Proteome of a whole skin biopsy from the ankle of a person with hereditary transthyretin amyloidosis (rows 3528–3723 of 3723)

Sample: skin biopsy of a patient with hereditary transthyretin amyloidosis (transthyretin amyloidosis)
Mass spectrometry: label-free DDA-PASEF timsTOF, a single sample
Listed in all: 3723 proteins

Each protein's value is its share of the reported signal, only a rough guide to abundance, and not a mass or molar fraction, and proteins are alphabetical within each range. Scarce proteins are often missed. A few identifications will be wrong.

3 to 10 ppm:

| Gene name | Protein name |
| --- | --- |
| AKAP9 | A-kinase anchor protein 9 |
| ARHGAP10 | Rho GTPase-activating protein 10 |
| ARHGEF10 | Rho guanine nucleotide exchange factor 10 |
| ARHGEF6 | Rho guanine nucleotide exchange factor 6 |
| BMS1 | Ribosome biogenesis protein BMS1 homolog |
| CLPTM1 | Putative lipid scramblase CLPTM1 |
| COG2 | Conserved oligomeric Golgi complex subunit 2 |
| DCAF7 | DDB1- and CUL4-associated factor 7 |
| DIMT1 | Dimethyladenosine transferase |
| DLG3 | Disks large homolog 3 |
| DOCK2 | Dedicator of cytokinesis protein 2 |
| ELMO2 | Engulfment and cell motility protein 2 |
| EPB41L5 | Band 4.1-like protein 5 |
| FKBP15 | FK506-binding protein 15 |
| G3BP2 | Ras GTPase-activating protein-binding protein 2 |
| GATAD2A | Transcriptional repressor p66-alpha |
| GPAM | Glycerol-3-phosphate acyltransferase 1, mitochondrial |
| HLA-E | HLA class I histocompatibility antigen, alpha chain E |
| HMGN1 | Non-histone chromosomal protein HMG-14 |
| IGHV3-72 | Immunoglobulin heavy variable 3-72 |
| IKBKG | NF-kappa-B essential modulator |
| IQSEC1 | IQ motif and SEC7 domain-containing protein 1 |
| LAS1L | Ribosomal biogenesis protein LAS1L |
| LIMCH1 | LIM and calponin homology domains-containing protein 1 |
| MIDEAS | Mitotic deacetylase-associated SANT domain protein |
| MIPEP | Mitochondrial intermediate peptidase |
| MON2 | Protein MON2 homolog |
| MPRIP | Myosin phosphatase Rho-interacting protein |
| MRTFB | Myocardin-related transcription factor B |
| NOTCH2 | Neurogenic locus notch homolog protein 2 |
| NUB1 | NEDD8 ultimate buster 1 |
| NUMB | Protein numb homolog |
| OCRL | Inositol polyphosphate 5-phosphatase OCRL |
| OSBPL11 | Oxysterol-binding protein-related protein 11 |
| PATL1 | Protein PAT1 homolog 1 |
| PDXDC1 | Pyridoxal-dependent decarboxylase domain-containing protein 1 |
| PLXNA1 | Plexin-A1 |
| POLB | DNA polymerase beta |
| PPP3CB | Serine/threonine-protein phosphatase 2B catalytic subunit beta isoform |
| PRPF3 | U4/U6 small nuclear ribonucleoprotein Prp3 |
| PRX | Periaxin |
| QNG1 | Queuosine 5'-phosphate N-glycosylase/hydrolase |
| QPRT | Nicotinate-nucleotide pyrophosphorylase [carboxylating] |
| REL | Proto-oncogene c-Rel |
| RIC8A | Chaperone Ric-8A |
| RNF126 | E3 ubiquitin-protein ligase RNF126 |
| SIDT2 | SID1 transmembrane family member 2 |
| SLC4A1AP | Kanadaptin |
| TBCA | Tubulin-specific chaperone A |
| TEX10 | Testis-expressed protein 10 |
| TXNIP | Thioredoxin-interacting protein |
| UBE4B | Ubiquitin conjugation factor E4 B |
| ZNF384 | Zinc finger protein 384 |
| ZZEF1 | Zinc finger ZZ-type and EF-hand domain-containing protein 1 |

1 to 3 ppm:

| Gene | Name |
| --- | --- |
| AARS2 | Alanine--tRNA ligase, mitochondrial |
| ACACB | Acetyl-CoA carboxylase 2 |
| ACTR2 | Actin-related protein 2 |
| ADAMTSL4 | ADAMTS-like protein 4 |
| ADI1 | Acireductone dioxygenase |
| AFAP1L2 | Actin filament-associated protein 1-like 2 |
| AGO3 | Protein argonaute-3 |
| AIFM2 | Ferroptosis suppressor protein 1 |
| ARHGEF18 | Rho guanine nucleotide exchange factor 18 |
| ARHGEF2 | Rho guanine nucleotide exchange factor 2 |
| ARID1A | AT-rich interactive domain-containing protein 1A |
| ATAD3B | ATPase family AAA domain-containing protein 3B |
| ATP11B | Phospholipid-transporting ATPase IF |
| ATP1A2 | Sodium/potassium-transporting ATPase subunit alpha-2 |
| ATP2A3 | Sarcoplasmic/endoplasmic reticulum calcium ATPase 3 |
| AXL | Tyrosine-protein kinase receptor UFO |
| BYSL | Bystin |
| C1orf21 | Uncharacterized protein C1orf21 |
| C1RL | Complement C1r subcomponent-like protein |
| CAMK1 | Calcium/calmodulin-dependent protein kinase type 1 |
| CASP4 | Caspase-4 |
| CASP6 | Caspase-6 |
| CASP8 | Caspase-8 |
| CCDC124 | Coiled-coil domain-containing protein 124 |
| CDK5 | Cyclin-dependent kinase 5 |
| CDK6 | Cyclin-dependent kinase 6 |
| CDKN2C | Cyclin-dependent kinase 4 inhibitor C |
| CHMP4C | Charged multivesicular body protein 4c |
| CNOT2 | CCR4-NOT transcription complex subunit 2 |
| CORO2B | Coronin-2B |
| CPSF1 | Cleavage and polyadenylation specificity factor subunit 1 |
| CTTNBP2NL | CTTNBP2 N-terminal-like protein |
| CYGB | Cytoglobin |
| CYP20A1 | Cytochrome P450 20A1 |
| CYP51A1 | Lanosterol 14-alpha demethylase |
| DCTPP1 | dCTP pyrophosphatase 1 |
| DDX18 | ATP-dependent RNA helicase DDX18 |
| DHX16 | Pre-mRNA-splicing factor ATP-dependent RNA helicase DHX16 |
| DIP2A | Disco-interacting protein 2 homolog A |
| DOCK6 | Dedicator of cytokinesis protein 6 |
| EEFSEC | Selenocysteine-specific elongation factor |
| ELMO3 | Engulfment and cell motility protein 3 |
| EPB42 | Protein 4.2 |
| ERBIN | Erbin |
| FAT2 | Protocadherin Fat 2 |
| FBXL8 | F-box/LRR-repeat protein 8 |
| FHL3 | Four and a half LIM domains protein 3 |
| FRYL | Protein furry homolog-like |
| GAB1 | GRB2-associated-binding protein 1 |
| GNA12 | Guanine nucleotide-binding protein subunit alpha-12 |
| GPKOW | G-patch domain and KOW motifs-containing protein |
| GSTM4 | Glutathione S-transferase Mu 4 |
| GTF2F1 | General transcription factor IIF subunit 1 |
| GTF2H2 | General transcription factor IIH subunit 2 |
| H1-1 | Histone H1.1 |
| H2AC11 | Histone H2A type 1 |
| H3BN98 | 40S ribosomal protein S15a |
| HECTD3 | E3 ubiquitin-protein ligase HECTD3 |
| HLA-B | HLA class I histocompatibility antigen, B alpha chain |
| HSPA1L | Heat shock 70 kDa protein 1-like |
| HSPB7 | Heat shock protein beta-7 |
| HSPB8 | Heat shock protein beta-8 |
| IGHV3-66 | Immunoglobulin heavy variable 3-66 |
| IGKV1-27 | Immunoglobulin kappa variable 1-27 |
| IGKV2D-30 | Immunoglobulin kappa variable 2D-30 |
| IL36RN | Interleukin-36 receptor antagonist protein |
| INTS1 | Integrator complex subunit 1 |
| KIF1B | Kinesin-like protein KIF1B |
| KLC4 | Kinesin light chain 4 |
| LRPAP1 | Alpha-2-macroglobulin receptor-associated protein |
| LY75 | Lymphocyte antigen 75 |
| LYPD5 | Ly6/PLAUR domain-containing protein 5 |
| MAPKAPK2 | MAP kinase-activated protein kinase 2 |
| MCM2 | DNA replication licensing factor MCM2 |
| MRPS30 | Large ribosomal subunit protein mL65 |
| MTA3 | Metastasis-associated protein MTA3 |
| MTARC2 | Mitochondrial amidoxime reducing component 2 |
| NAA10 | N-alpha-acetyltransferase 10 |
| NDUFC2 | NADH dehydrogenase [ubiquinone] 1 subunit C2 |
| NEMF | Ribosome quality control complex subunit NEMF |
| NFIA | Nuclear factor 1 A-type |
| NOL6 | Nucleolar protein 6 |
| NUP50 | Nuclear pore complex protein Nup50 |
| OSBPL3 | Oxysterol-binding protein-related protein 3 |
| P3H1 | Prolyl 3-hydroxylase 1 |
| P4HA2 | Prolyl 4-hydroxylase subunit alpha-2 |
| PCYOX1L | Prenylcysteine oxidase 1-like |
| PEX11B | Peroxisomal membrane protein 11B |
| PI4K2A | Phosphatidylinositol 4-kinase type 2-alpha |
| PIK3C2B | Phosphatidylinositol 4-phosphate 3-kinase C2 domain-containing subunit beta |
| PLEC | Plectin |
| POLDIP3 | Polymerase delta-interacting protein 3 |
| PPM1B | Protein phosphatase 1B |
| PRKD2 | Serine/threonine-protein kinase D2 |
| PROC | Vitamin K-dependent protein C |
| PZP | Pregnancy zone protein |
| RAB13 | Ras-related protein Rab-13 |
| RAB4A | Ras-related protein Rab-4A |
| RAB8B | Ras-related protein Rab-8B |
| RABEP2 | Rab GTPase-binding effector protein 2 |
| RABEPK | Rab9 effector protein with kelch motifs |
| RANBP6 | Ran-binding protein 6 |
| RAP2C | Ras-related protein Rap-2c |
| RGS10 | Regulator of G-protein signaling 10 |
| RPL26L1 | Ribosomal protein uL24-like |
| RPL36A | Large ribosomal subunit protein eL42 |
| RPRD1A | Regulation of nuclear pre-mRNA domain-containing protein 1A |
| SAFB2 | Scaffold attachment factor B2 |
| SASH1 | SAM and SH3 domain-containing protein 1 |
| SLIT2 | Slit homolog 2 protein |
| SMARCC1 | SWI/SNF complex subunit SMARCC1 |
| SRC | Proto-oncogene tyrosine-protein kinase Src |
| STK25 | Serine/threonine-protein kinase 25 |
| SUOX | Sulfite oxidase, mitochondrial |
| SYNRG | Synergin gamma |
| TAOK3 | Serine/threonine-protein kinase TAO3 |
| TMEM214 | Transmembrane protein 214 |
| TOR1B | Torsin-1B |
| TUBB4B | Tubulin beta-4B chain |
| UBA52 | Ubiquitin-60S ribosomal protein L40 |
| UBE2G1 | Ubiquitin-conjugating enzyme E2 G1 |
| UBE2H | Ubiquitin-conjugating enzyme E2 H |
| USP47 | Ubiquitin carboxyl-terminal hydrolase 47 |
| VPS37A | Vacuolar protein sorting-associated protein 37A |
| VPS37B | Vacuolar protein sorting-associated protein 37B |
| WAPL | Wings apart-like protein homolog |
| WBP11 | WW domain-binding protein 11 |
| WDR13 | WD repeat-containing protein 13 |
| WDR7 | WD repeat-containing protein 7 |
| WDR75 | WD repeat-containing protein 75 |
| XYLB | Xylulose kinase |
| YTHDF2 | YTH domain-containing family protein 2 |

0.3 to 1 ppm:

| Symbol | Name |
| --- | --- |
| ALDH1A2 | Retinal dehydrogenase 2 |
| ATXN7L3B | Ataxin-7-like protein 3B |
| FRMD6 | FERM domain-containing protein 6 |
| ITPR1 | Inositol 1,4,5-trisphosphate-gated calcium channel ITPR1 |
| LSAMP | Limbic system-associated membrane protein |
| MCM3AP | Germinal-center associated nuclear protein |
| MXRA8 | Matrix remodeling-associated protein 8 |
| PABPC4 | Polyadenylate-binding protein 4 |
| USP24 | Ubiquitin carboxyl-terminal hydrolase 24 |
| ZFAND2B | AN1-type zinc finger protein 2B |